# BT_2041 (Bacterial Ig-like domain (Group 2)), Bacteroides thetaiotaomicron

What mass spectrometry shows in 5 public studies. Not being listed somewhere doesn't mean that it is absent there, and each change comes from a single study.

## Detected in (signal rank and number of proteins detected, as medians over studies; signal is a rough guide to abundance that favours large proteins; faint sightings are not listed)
- cultured cells (Bacteroides thetaiotaomicron with Agathobacter rectalis)  rank 1100 of 2000 (1 study)
- cultured cells  rank 1200 of 2000 (3 studies, 1100 to 1300)

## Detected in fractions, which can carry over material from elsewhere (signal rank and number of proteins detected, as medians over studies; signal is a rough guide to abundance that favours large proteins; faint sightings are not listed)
- cultured cells, outer membrane vesicles  rank 130 of 760 (1 study)
- cultured cells, membranes  rank 410 of 3200 (1 study)

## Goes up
- total membrane fraction of Bacteroides thetaiotaomicron VPI-5482 cultured anaerobically in rich medium; bamH deletion vs wild type: 1.7-fold (n=3)

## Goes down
- outer membrane vesicles from cultures of Bacteroides thetaiotaomicron VPI-5482; glucose-6-phosphate dehydrogenase (BT1221) deletion vs wild type: 1.7-fold (n=5)
- whole cells of Bacteroides thetaiotaomicron VPI-5482; BT1221 (G6PDH) deletion vs wild type: 2.3-fold (n=6)